## Catechol glucuronide

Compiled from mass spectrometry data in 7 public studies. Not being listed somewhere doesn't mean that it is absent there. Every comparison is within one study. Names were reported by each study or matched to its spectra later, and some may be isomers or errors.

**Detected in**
- urine (Homo sapiens) | 3 studies
- blood plasma (Homo sapiens) | 2 studies
- colon mucosa (Mus musculus) | 1 study
- blood plasma (Rattus norvegicus) | 1 study